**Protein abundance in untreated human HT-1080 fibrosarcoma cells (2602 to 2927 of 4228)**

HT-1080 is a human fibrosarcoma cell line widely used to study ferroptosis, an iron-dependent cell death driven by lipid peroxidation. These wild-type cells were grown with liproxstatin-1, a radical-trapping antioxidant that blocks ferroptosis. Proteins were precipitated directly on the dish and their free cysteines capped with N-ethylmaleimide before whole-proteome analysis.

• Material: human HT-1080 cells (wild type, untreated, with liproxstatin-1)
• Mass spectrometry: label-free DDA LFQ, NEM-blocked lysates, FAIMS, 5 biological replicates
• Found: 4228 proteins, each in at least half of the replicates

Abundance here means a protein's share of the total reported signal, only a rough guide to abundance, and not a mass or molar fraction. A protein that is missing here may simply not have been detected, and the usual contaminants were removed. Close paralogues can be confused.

rank	gene	abundance (ppm)	seen_in
2602	ATAD2	24	5/5
2603	ASCC1	24	3/5
2604	TFIP11	24	5/5
2605	ITGAV	24	5/5
2606	LEMD3	24	5/5
2607	GNL1	24	5/5
2608	MLH1	24	5/5
2609	REXO4	24	5/5
2610	HEBP2	24	5/5
2611	TBRG4	24	5/5
2612	P3H3	24	5/5
2613	PKN1	24	5/5
2614	MRPS2	24	5/5
2615	TLK2	24	5/5
2616	ANKMY2	24	5/5
2617	HELLS	24	5/5
2618	ATAD3B	24	5/5
2619	IST1	24	5/5
2620	CLSPN	24	5/5
2621	GPAT3	24	5/5
2622	DMAP1	24	5/5
2623	DHX16	24	5/5
2624	ERGIC2	24	4/5
2625	KDM3B	24	5/5
2626	THUMPD3	24	5/5
2627	NUSAP1	24	5/5
2628	CAMK2G	24	5/5
2629	URB1	24	5/5
2630	NSUN5	24	5/5
2631	HNRNPLL	24	5/5
2632	BRAF	24	5/5
2633	GNE	24	5/5
2634	RGPD3/RGPD1/RGPD2	24	4/5
2635	BRCC3	24	5/5
2636	CPD	24	5/5
2637	SEPTIN10	24	5/5
2638	PARL	24	4/5
2639	VAV2	24	5/5
2640	DNAAF10	24	5/5
2641	TAB1	24	5/5
2642	NEK7	24	5/5
2643	LRCH1	24	4/5
2644	TFB2M	24	5/5
2645	CRLF3	23	5/5
2646	HMMR	23	5/5
2647	PHF14	23	5/5
2648	LSM7	23	5/5
2649	DNMBP	23	5/5
2650	ASCC3	23	5/5
2651	LIG3	23	5/5
2652	TRIM21	23	5/5
2653	BCAR3	23	5/5
2654	RAB8B	23	3/5
2655	GTF3C5	23	5/5
2656	AK3	23	5/5
2657	AKAP12	23	5/5
2658	GABPA	23	5/5
2659	AAAS	23	5/5
2660	TIMMDC1	23	5/5
2661	HSPA13	23	5/5
2662	MAP7D1	23	5/5
2663	ZNF148	23	5/5
2664	DOCK7	23	5/5
2665	CYLD	23	4/5
2666	FMR1	23	5/5
2667	CD274	23	5/5
2668	MRPS16	23	4/5
2669	VCPIP1	23	5/5
2670	PRPSAP2	23	5/5
2671	GTF2B	23	5/5
2672	TBC1D5	23	5/5
2673	CTSA	23	3/5
2674	CCDC137	23	5/5
2675	BROX	23	5/5
2676	YME1L1	23	5/5
2677	QPCTL	23	5/5
2678	ABHD12	23	5/5
2679	GEMIN7	23	5/5
2680	RPS6KA3	23	5/5
2681	SLC7A1	23	5/5
2682	TELO2	23	5/5
2683	SLC44A1	23	5/5
2684	WNK1	23	5/5
2685	NDUFAF1	23	5/5
2686	USP19	23	5/5
2687	ATP6V0D1	23	5/5
2688	CDC42BPB	23	5/5
2689	CD63	23	5/5
2690	PIGT	23	5/5
2691	SCAF8	23	5/5
2692	ATAD1	23	5/5
2693	POLA2	23	5/5
2694	SBNO1	23	5/5
2695	FAHD2A	22	5/5
2696	TPD52	22	5/5
2697	ADNP	22	5/5
2698	PHF3	22	5/5
2699	CLDND1	22	4/5
2700	NFYC	22	5/5
2701	SNX17	22	5/5
2702	PRKACA	22	5/5
2703	PUDP	22	5/5
2704	CC2D1A	22	5/5
2705	STAT6	22	5/5
2706	HMCES	22	5/5
2707	DAP3	22	5/5
2708	GALNT7	22	5/5
2709	DNAJB12	22	5/5
2710	MRPL45	22	4/5
2711	LACTB2	22	5/5
2712	SQOR	22	5/5
2713	NDC1	22	5/5
2714	CHD1	22	5/5
2715	PRPF39	22	4/5
2716	CISD1	22	5/5
2717	TP53BP1	22	5/5
2718	BAZ2A	22	4/5
2719	EIF2B3	22	5/5
2720	TFCP2	22	5/5
2721	TOR4A	22	5/5
2722	IMPDH1	22	5/5
2723	CDK4	22	4/5
2724	STK10	22	5/5
2725	PIK3R4	22	5/5
2726	GOLM1	22	5/5
2727	NBEAL2	22	5/5
2728	SMARCAD1	22	5/5
2729	LIMD1	22	4/5
2730	NUCB2	22	5/5
2731	OSTF1	22	5/5
2732	RPP38	22	5/5
2733	SPTLC2	22	4/5
2734	CORO7	22	5/5
2735	RNASEH1	22	5/5
2736	DHCR24	22	5/5
2737	TEX264	22	5/5
2738	POLA1	22	5/5
2739	DHX8	22	5/5
2740	CTR9	22	5/5
2741	RMDN3	22	5/5
2742	TRIP10	22	5/5
2743	HACD2	22	5/5
2744	ITGB5	22	5/5
2745	PRKAB1	22	5/5
2746	MAP3K20	21	5/5
2747	SLC35B2	21	5/5
2748	KIN	21	5/5
2749	EHD2	21	5/5
2750	RBCK1	21	5/5
2751	POGK	21	3/5
2752	AKAP13	21	5/5
2753	PIGS	21	5/5
2754	ATP6V1G1/ATP6V1G2	21	5/5
2755	TRIM33	21	5/5
2756	ACAA1	21	5/5
2757	ZNHIT6	21	5/5
2758	GIT1	21	5/5
2759	RFX1	21	4/5
2760	NDUFS5	21	5/5
2761	PIP5K1A	21	4/5
2762	KPNA6/KPNA5	21	5/5
2763	HLTF	21	5/5
2764	DUSP12	21	5/5
2765	TBP/TBPL2	21	5/5
2766	FNTA	21	5/5
2767	RXRB	21	5/5
2768	RABL6	21	5/5
2769	PGP	21	5/5
2770	GLMN	21	5/5
2771	PPP4R2	21	5/5
2772	COL4A2	21	5/5
2773	SEC24A	21	5/5
2774	STK39	21	5/5
2775	LANCL1	21	5/5
2776	VPS45	21	5/5
2777	ITPRID2	21	5/5
2778	WIPI2	21	5/5
2779	JUN	21	5/5
2780	ACTR1B	21	5/5
2781	USP48	21	5/5
2782	DIABLO	21	5/5
2783	DPH1	21	5/5
2784	STEEP1	21	4/5
2785	YTHDC1	21	4/5
2786	NXT2	21	5/5
2787	ARL2	21	5/5
2788	ASCC2	21	5/5
2789	TUT1	21	5/5
2790	PEF1	21	4/5
2791	SEL1L	21	5/5
2792	ARHGAP12	21	5/5
2793	ERCC6L	21	5/5
2794	PRCC	21	3/5
2795	CDH13	21	5/5
2796	INTS14	21	5/5
2797	NELFCD	21	5/5
2798	MPHOSPH8	21	3/5
2799	MRPS5	21	5/5
2800	PTPN2	21	5/5
2801	KCMF1	21	5/5
2802	LSM14A	21	5/5
2803	KIF4A	21	5/5
2804	PFDN1	21	5/5
2805	TACC3	21	5/5
2806	EPHB2	21	5/5
2807	ATP6V1D	20	5/5
2808	NFS1	20	5/5
2809	TNS3	20	5/5
2810	ARFGAP3	20	5/5
2811	MDN1	20	5/5
2812	MAP7D3	20	4/5
2813	TIMM23/TIMM23B	20	5/5
2814	CYB5R1	20	5/5
2815	NDUFB10	20	5/5
2816	ABCD3	20	5/5
2817	ILK	20	5/5
2818	FHIP2A	20	5/5
2819	COX15	20	5/5
2820	TRNT1	20	5/5
2821	COMMD3-BMI1	20	5/5
2822	SRP9	20	5/5
2823	DPH2	20	5/5
2824	DDX51	20	5/5
2825	SREK1	20	5/5
2826	EMC2	20	5/5
2827	NR2C2AP	20	5/5
2828	ANO6	20	5/5
2829	POLR2L	20	5/5
2830	OSBPL3	20	5/5
2831	GOLPH3	20	5/5
2832	SRPK2	20	5/5
2833	LTN1	20	5/5
2834	TMED5	20	5/5
2835	NDUFA10	20	5/5
2836	CHEK1	20	5/5
2837	COMMD2	20	5/5
2838	CBX5	20	3/5
2839	MRPL39	20	5/5
2840	POFUT2	20	5/5
2841	USP8	20	5/5
2842	NUDT4/NUDT4B	20	5/5
2843	PRAME	20	5/5
2844	MYO5A	20	5/5
2845	UHRF2	20	5/5
2846	PON2	20	5/5
2847	POGLUT3	20	5/5
2848	PLCB3	20	5/5
2849	ERBIN	20	5/5
2850	PALS2	20	5/5
2851	XRN1	20	5/5
2852	TOR1A	20	5/5
2853	PTGR3	20	5/5
2854	RCC1L	20	5/5
2855	CERT1	20	5/5
2856	CDK2	20	5/5
2857	CLASP2	20	5/5
2858	PPT1	19	5/5
2859	INTS11	19	5/5
2860	STRN4	19	5/5
2861	RWDD1	19	5/5
2862	NOA1	19	5/5
2863	DPP8	19	4/5
2864	SCYL1	19	5/5
2865	CDK12	19	5/5
2866	CD109	19	5/5
2867	TTC9C	19	5/5
2868	CHAF1B	19	5/5
2869	POM121/POM121C	19	5/5
2870	SMAD5	19	5/5
2871	ZNF384	19	4/5
2872	GSTK1	19	5/5
2873	GTF2E1	19	5/5
2874	HSF1	19	5/5
2875	PPP2R1B	19	5/5
2876	PCDHGC3	19	5/5
2877	REPS1	19	5/5
2878	SORBS2	19	5/5
2879	AVL9	19	5/5
2880	ARL3	19	5/5
2881	HIKESHI	19	4/5
2882	INTS4	19	5/5
2883	TFDP1	19	5/5
2884	ABRACL	19	5/5
2885	CCDC43	19	3/5
2886	SMPD4	19	5/5
2887	UBQLN4	19	5/5
2888	DMD	19	4/5
2889	NELFB	19	5/5
2890	MIA3	19	5/5
2891	JPT2	19	4/5
2892	HARS2	19	5/5
2893	RPE	19	5/5
2894	MRM3	19	5/5
2895	BAG5	19	5/5
2896	FAH	19	5/5
2897	HAGH	19	4/5
2898	PPIC	19	5/5
2899	TPRKB	19	5/5
2900	LSM14B	19	5/5
2901	MAP4K5	19	5/5
2902	PPIE	19	5/5
2903	NIPBL	19	5/5
2904	VPS33A	19	5/5
2905	ATG7	19	5/5
2906	MRPL37	19	5/5
2907	FNTB	19	5/5
2908	SAP30BP	19	5/5
2909	DOCK10	19	5/5
2910	DSG2	19	5/5
2911	ADAM10	19	5/5
2912	EXOC2	19	5/5
2913	ANKFY1	19	5/5
2914	ASMTL	19	5/5
2915	IRF3	19	5/5
2916	GRSF1	19	5/5
2917	CRYZL1	19	5/5
2918	DNAJC5	19	5/5
2919	AAK1	19	5/5
2920	MRPS7	19	5/5
2921	CCNA2	19	5/5
2922	SMARCD1	19	5/5
2923	SCYL2	19	5/5
2924	NCAM1	19	4/5
2925	LAMTOR1	19	5/5
2926	DDX31	19	5/5
2927	MRPL23	19	5/5